**Proteome of juvenile rhesus macaque thyroid gland (rows 1–293 of 4993)**

Thyroid glands were taken from female rhesus macaques about three years old and analysed by data-independent acquisition mass spectrometry. The study surveyed tissues across the macaque lifespan. Thyroid follicles store thyroglobulin, the large precursor from which thyroid hormones are made.

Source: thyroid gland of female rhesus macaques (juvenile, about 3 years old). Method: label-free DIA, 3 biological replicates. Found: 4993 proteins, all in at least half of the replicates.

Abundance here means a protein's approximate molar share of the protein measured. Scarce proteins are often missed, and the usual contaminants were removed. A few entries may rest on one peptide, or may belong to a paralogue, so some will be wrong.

rank	id	description	abundance (ppm)	seen in
1	TG	Thyroglobulin	350000	3/3
2	EGK_19289	Thyroglobulin	130000	3/3
3	HBB	Hemoglobin subunit epsilon 1	30000	3/3
4	EGK_15803	Albumin	30000	3/3
5	A0A1D5Q831		28000	3/3
6	HBA2	Hemoglobin subunit alpha	18000	3/3
7	H2AC12	Histone H2A	14000	3/3
8	A0A1D5R944		14000	3/3
9	A0A1D5Q7K7		11000	3/3
10	A0A1D5QVT4		11000	3/3
11	A0A1D5R3S0		10000	3/3
12	H9Z595		10000	3/3
13	COL1A2	Collagen alpha-2(I) chain	8800	3/3
14	A0A1D5RBZ3		7500	3/3
15	F6QR30		6700	3/3
16	PCBP2	Poly(rC) binding protein 2	5800	3/3
17	CLU	Clusterin	4600	3/3
18	F6RL33	Ig-like domain-containing protein	4200	3/3
19	F7EZT6		3600	3/3
20	H1-4	H1.4 linker histone, cluster member	3300	3/3
21	GAPDH	Glyceraldehyde-3-phosphate dehydrogenase	3300	3/3
22	A0A1D5QP80		3300	3/3
23	VIM	Vimentin	3200	3/3
24	ACTA2	Actin, cytoplasmic 1	2900	3/3
25	EGK_04613	Collagen alpha-1(III) chain	2800	3/3
26	DCN	Decorin	2600	3/3
27	A0A1D5RIT1		2500	3/3
28	HSPA5	Endoplasmic reticulum chaperone BIP	2400	3/3
29	WFDC2	WAP four-disulfide core domain protein 2	2200	3/3
30	GSTP1	Glutathione S-transferase	2100	3/3
31	EEF1A1	Elongation factor 1-alpha	2000	3/3
32	HGS	Hepatocyte growth factor-regulated tyrosine kinase substrate	1900	3/3
33	A0A1D5QBK7		1900	3/3
34	FNBP1L	Formin-binding protein 1-like	1800	3/3
35	ANXA5	Annexin	1800	3/3
36	COL6A2	Collagen alpha-2(VI) chain	1700	3/3
37	PDIA3	Protein disulfide-isomerase	1700	3/3
38	LUM	Lumican	1600	3/3
39	CST3	Cystatin-C	1500	3/3
40	KRT8	Keratin, type II cytoskeletal 8	1500	3/3
41	EGK_19750	Prosaposin	1500	3/3
42	S100A6	Protein S100	1300	3/3
43	PKM2	Pyruvate kinase	1300	3/3
44	CPQ	Carboxypeptidase Q	1300	3/3
45	HSPA8	Heat shock cognate 71 kDa protein	1300	3/3
46	A0A1D5R9W7		1300	3/3
47	TRIM5/CypA_V1 fusion	Peptidyl-prolyl cis-trans isomerase A	1200	3/3
48	F6W0E5		1200	3/3
49	OGN	Mimecan	1200	3/3
50	EGK_14307	Protein disulfide-isomerase	1200	3/3
51	EGK_12095	Serotransferrin	1200	3/3
52	EGK_13158	Collagen alpha-1(VI) chain	1100	3/3
53	COL6A3	Collagen alpha-3(VI) chain	1100	3/3
54	PRDX1	Peroxiredoxin-1	1100	3/3
55	TPI1	Triosephosphate isomerase	1100	3/3
56	ENO1	phosphopyruvate hydratase	1000	3/3
57	KRT18	Keratin 18	1000	3/3
58	NEFL	Neurofilament light polypeptide	990	3/3
59	ANXA6	Annexin	990	3/3
60	H9H2N4		950	3/3
61	AHNAK	AHNAK nucleoprotein	940	3/3
62	AAAS	Aladin	930	3/3
63	F7B0T9		900	3/3
64	A0A1D5Q9B4		900	3/3
65	PRDX5	Peroxiredoxin-5	900	3/3
66	Q9TS71	CALRETICULIN=RUBELLA virus RNA binding protein	900	3/3
67	PPIB	Peptidyl-prolyl cis-trans isomerase	890	3/3
68	EGK_13841	Heterogeneous nuclear ribonucleoproteins A2/B1	870	3/3
69	CALR	Calreticulin	840	3/3
70	A0A1D5QYU3		830	3/3
71	ATP5F1A	ATP synthase subunit alpha	800	3/3
72	LDHA	L-lactate dehydrogenase	790	3/3
73	A0A1D5QRL3		770	3/3
74	EGK_07808	IF rod domain-containing protein	760	3/3
75	ATP5B	ATP synthase subunit beta	760	3/3
76	SOD1	Superoxide dismutase [Cu-Zn]	740	3/3
77	PRDX2	Peroxiredoxin-2	740	3/3
78	F6YW28		740	3/3
79	TPM3	Tropomyosin 3	720	3/3
80	PFN1	Profilin	710	3/3
81	A0A1D5Q4D3		710	3/3
82	CPA3	Carboxypeptidase A3	690	3/3
83	A0A1D5R1N5		690	3/3
84	PCLO	Protein piccolo	690	3/3
85	IFITM10	Cathepsin D	680	3/3
86	A0A1D5QQZ2		670	3/3
87	EGK_05375	Malate dehydrogenase	660	3/3
88	FLNA	Filamin A	660	3/3
89	MYL6	Myosin light chain 6	650	3/3
90	PEBP1	Phosphatidylethanolamine-binding protein 1	640	3/3
91	HSP90AB1	Heat shock protein 90 alpha family class B member 1	630	3/3
92	F7HTW4		630	3/3
93	SERPINA1	Alpha-1-antitrypsin	630	3/3
94	AKR1D1	Aldo-keto reductase family 1 member D1	620	3/3
95	HSPA1B	Heat shock 70 kDa protein 1A/1B	620	3/3
96	RDX	Radixin	620	3/3
97	SELENBP1	Methanethiol oxidase	610	3/3
98	AKR1C1	Aldo-keto reductase family 1 member C1	610	3/3
99	CRIP1	Cysteine-rich protein 1	610	3/3
100	MDH2	Malate dehydrogenase	580	3/3
101	COL4A3	Collagen type IV alpha 3 chain	570	3/3
102	ANXA1	Annexin	570	3/3
103	TAGLN	Transgelin	560	3/3
104	LOC703642	Cystatin domain-containing protein	550	3/3
105	S100A10	Protein S100-A10	550	3/3
106	TXN	Thioredoxin	530	3/3
107	A0A1D5Q361		520	3/3
108	F6SYJ3		520	3/3
109	APOA1	Apolipoprotein A-I	500	3/3
110	RAB33B	small monomeric GTPase	500	3/3
111	A0A1D5QZP3		490	3/3
112	COL4A2	Collagen type IV alpha 2 chain	470	3/3
113	TALDO1	Transaldolase	470	3/3
114	FABP5	Fatty acid binding protein 5	470	3/3
115	MUC15	Mucin 15, cell surface associated	460	3/3
116	F7GMW9		460	3/3
117	A0A1D5QAJ7		450	3/3
118	SLC25A43	Solute carrier family 25 member 43	450	3/3
119	AADAC	Arylacetamide deacetylase	440	3/3
120	SPTAN1	Spectrin alpha chain, non-erythrocytic 1	440	3/3
121	TRAP1	Heat shock protein 75 kDa, mitochondrial	420	3/3
122	HNRNPK	Heterogeneous nuclear ribonucleoprotein K	420	3/3
123	MT-CO2	Cytochrome c oxidase subunit 2	410	3/3
124	EGK_02860	Ig-like domain-containing protein	410	3/3
125	TKT	Transketolase	410	3/3
126	ITSN2	Intersectin 2	410	3/3
127	H9FUK7		400	3/3
128	RPS27A	Ubiquitin-ribosomal protein eS31 fusion protein	390	3/3
129	PRDX6	Peroxiredoxin-6	390	3/3
130	F7D7L3	Ig-like domain-containing protein	390	3/3
131	PMP2	Myelin P2 protein	380	3/3
132	RAB1B	small monomeric GTPase	380	3/3
133	SAMD9L	Sterile alpha motif domain-containing protein 9-like	380	2/3
134	CHI3L1	Chitinase-3-like protein 1	370	3/3
135	RAB6B	Ras-related protein Rab-6B	370	3/3
136	ASPN	Asporin	370	3/3
137	PRELP	Prolargin	360	3/3
138	HSPB1	Heat shock protein beta-1	360	3/3
139	KRT7	Keratin, type II cytoskeletal 7	360	3/3
140	PGK1	Phosphoglycerate kinase	360	3/3
141	YWHAE	14-3-3 protein epsilon	360	3/3
142	TUBB2B	Tubulin beta chain	350	3/3
143	F6ZAA4		350	3/3
144	AHCY	Adenosylhomocysteinase	350	3/3
145	F7H4H9		350	3/3
146	P4HB	Protein disulfide-isomerase	350	3/3
147	A0A1D5RC92		340	3/3
148	A0A1D5RED3		340	3/3
149	CSTB	Cystatin-B	340	3/3
150	NME2	Nucleoside diphosphate kinase	330	3/3
151	H2AC21	Histone H2A	330	3/3
152	ATP1B1	Sodium/potassium-transporting ATPase subunit beta	330	3/3
153	SCPEP1	Carboxypeptidase	330	3/3
154	A0A1D5R3A7		330	3/3
155	F7FGC5		330	3/3
156	VCL	Vinculin	330	3/3
157	A0A1D5Q7X4		320	3/3
158	SERPING1	Plasma protease C1 inhibitor	320	3/3
159	NQO1	NAD(P)H dehydrogenase [quinone] 1	320	3/3
160	EGK_00344	Basement membrane-specific heparan sulfate proteoglycan core protein	320	3/3
161	EGK_12957	Peptidase S1 domain-containing protein	310	3/3
162	EFTUD2	116 kDa U5 small nuclear ribonucleoprotein component	310	3/3
163	A0A1D5Q5I8		310	3/3
164	CD300LG	CD300 molecule like family member g	310	3/3
165	CAVIN1	Caveolae associated protein 1	310	3/3
166	EGK_08613	Carbonic anhydrase	310	3/3
167	MYH9	Myosin-9	310	3/3
168	DCTN4	Dynactin subunit 4	310	3/3
169	SPARC	SPARC	300	3/3
170	PTMS	Parathymosin	300	3/3
171	H2AZ1	Histone H2A	300	3/3
172	F6XFK1		290	3/3
173	FASN	Fatty acid synthase	290	3/3
174	EGK_17828	Isocitrate dehydrogenase [NADP]	290	3/3
175	HEXB	Beta-hexosaminidase	290	3/3
176	MYH11	Myosin-11	290	3/3
177	TTR	Transthyretin	280	3/3
178	EGK_17229	Calnexin	280	3/3
179	MACROH2A1	MacroH2A.1 histone	280	3/3
180	ALDH2	aldehyde dehydrogenase (NAD(+))	270	3/3
181	FMNL3	Formin like 3	270	3/3
182	ATP1A2	Sodium/potassium-transporting ATPase subunit alpha	270	3/3
183	MT1X	Metallothionein	270	3/3
184	ARF1	ADP-ribosylation factor	270	3/3
185	MYL12A	Myosin light chain 12B	270	3/3
186	GSTM1	Glutathione S-transferase	270	3/3
187	ACSM5	medium-chain acyl-CoA ligase	270	3/3
188	ATP1A1	Sodium/potassium-transporting ATPase subunit alpha	270	3/3
189	A0A1D5QW22		270	3/3
190	A0A1D5QR26		260	3/3
191	EHD2	EH domain containing 2	260	3/3
192	RPN1	Dolichyl-diphosphooligosaccharide--protein glycosyltransferase subunit 1	260	3/3
193	A0A1D5QPJ7		260	3/3
194	A0A1D5QKU6		260	3/3
195	RPS28	Small ribosomal subunit protein eS28	260	3/3
196	F6TVL9		260	3/3
197	ESD	S-formylglutathione hydrolase	250	3/3
198	GSTM2	Glutathione S-transferase	250	3/3
199	A0A1D5QT60		250	3/3
200	A0A1D5RKT6		250	3/3
201	I0FIM4		250	3/3
202	DPT	Dermatopontin	240	3/3
203	A0A1D5RFB1		240	3/3
204	GC	Vitamin D-binding protein	240	3/3
205	MSN	Moesin	240	3/3
206	A0A1D5RB44		240	3/3
207	SFN	14-3-3 protein sigma	240	3/3
208	PGAM1	Phosphoglycerate mutase	240	3/3
209	DDOST	Dolichyl-diphosphooligosaccharide--protein glycosyltransferase 48 kDa subunit	240	3/3
210	RAC1	small monomeric GTPase	230	3/3
211	F6WB73		230	3/3
212	HNRNPU	Heterogeneous nuclear ribonucleoprotein U	230	3/3
213	TPM4	Tropomyosin 4	230	3/3
214	VDAC2	Non-selective voltage-gated ion channel VDAC2	230	3/3
215	EGK_20887	Lysosome-associated membrane glycoprotein 2	230	3/3
216	BLVRB	Flavin reductase (NADPH)	230	3/3
217	ANKRD26	Ankyrin repeat domain containing 26	230	3/3
218	S100A4	Protein S100	230	3/3
219	COX5A	Cytochrome c oxidase subunit 5A, mitochondrial	230	3/3
220	H9H2V9	Ig-like domain-containing protein	230	3/3
221	ENO3	Beta-enolase	230	3/3
222	PCBP1	Poly(rC)-binding protein 1	230	3/3
223	A0A1D5RJF7		230	3/3
224	A0A1D5QPZ4		220	3/3
225	UBA2	SUMO-activating enzyme subunit 2	220	3/3
226	H9FQ30		220	3/3
227	SERPINB6	Serpin B6	220	3/3
228	ABHD14B	Putative protein-lysine deacylase ABHD14B	220	3/3
229	HNRNPH1	Heteroous nuclear ribonucleoprotein H1	220	3/3
230	A0A1D5QFW0		220	3/3
231	C4B	Complement C4-B preproprotein	220	3/3
232	COX5B	Cytochrome c oxidase subunit 5B, mitochondrial	220	3/3
233	C14H11orf91	CD59 glycoprotein	220	3/3
234	F6SAK8		220	3/3
235	CNDP1	Cytosolic non-specific dipeptidase	220	3/3
236	TPM1	Tropomyosin alpha-1 chain isoform 4	220	3/3
237	F7G7E5		220	3/3
238	RPS3	Small ribosomal subunit protein uS3	210	3/3
239	A0A1D5QVR9		210	3/3
240	F6YW79		210	3/3
241	HPX	Hemopexin	210	3/3
242	EEF1B2	Elongation factor 1-beta	210	3/3
243	RPL6	60S ribosomal protein L6	210	3/3
244	RHOA	Ras homolog family member A	210	3/3
245	LOC106996346	Small ribosomal subunit protein uS2	210	3/3
246	F7GMK4	Ig-like domain-containing protein	210	3/3
247	MAOA	Amine oxidase	200	3/3
248	A0A1D5R999		200	3/3
249	LOC714689	Nuclear factor NF-kappa-B p100 subunit	200	3/3
250	CFL1	Cofilin 1	200	3/3
251	RAB6A	small monomeric GTPase	200	3/3
252	HADH	Hydroxyacyl-coenzyme A dehydrogenase, mitochondrial	200	3/3
253	A0A1D5QBY1		200	3/3
254	A0A1D5QNS3		200	3/3
255	A0A1D5R0K1		190	3/3
256	CELSR3	Cadherin EGF LAG seven-pass G-type receptor 3	190	3/3
257	EGK_01867	Laminin subunit gamma-1	190	3/3
258	EGK_04990	Protein phosphatase 1 regulatory subunit 7	190	3/3
259	EGK_02692	Actin-depolymerizing factor	190	3/3
260	SOD3	Superoxide dismutase [Cu-Zn]	190	3/3
261	AKR1E2	1,5-anhydro-D-fructose reductase	190	3/3
262	EGK_07584	Transitional endoplasmic reticulum ATPase	180	3/3
263	TPO	Thyroid peroxidase	180	3/3
264	CS	Citrate synthase	180	3/3
265	RRBP1	Ribosome-binding protein 1	180	3/3
266	HNRNPD	Heterogeneous nuclear ribonucleoprotein D0	180	3/3
267	CALM1	EF-hand calcium-binding domain-containing protein 11	180	3/3
268	ACO2	Aconitate hydratase, mitochondrial	180	3/3
269	EGK_04932	Collagen alpha-3(VI) chain	180	3/3
270	F6WA43	Uncharacterized protein	180	3/3
271	GPI	Glucose-6-phosphate isomerase	180	3/3
272	A0A1D5R456		180	3/3
273	PTGES3	Prostaglandin E synthase 3	180	3/3
274	NCL	Nucleolin	180	3/3
275	AKR1B10	Aldo-keto reductase family 1 member B10	170	3/3
276	A0A1D5Q5N4		170	3/3
277	CDC42	Cell division control protein 42 homolog	170	3/3
278	UQCRC1	Cytochrome b-c1 complex subunit 1, mitochondrial	170	3/3
279	CLTC	Clathrin heavy chain	170	3/3
280	ERP29	Endoplasmic reticulum resident protein 29	170	3/3
281	F6ZCC4		170	3/3
282	SRI	Sorcin	170	3/3
283	F6TSQ5		170	3/3
284	LOC720791	Ribonuclease inhibitor	170	3/3
285	RAB35	Ras-related protein Rab-35	170	3/3
286	FGB	Fibrinogen beta chain	170	3/3
287	CYCS	Cytochrome c	170	3/3
288	F6Y7M3		170	3/3
289	A0A1D5R4U5		170	3/3
290	GCN1	60S acidic ribosomal protein P0	170	3/3
291	EGK_00189	phosphopyruvate hydratase	170	3/3
292	MYL9	Myosin light chain 9	170	3/3
293	CAV1	Caveolin-1	160	3/3

Thyroglobulin accounts for about half of the signal, as expected for colloid-filled follicles. Haemoglobin, albumin and collagens come from blood and connective tissue within the gland.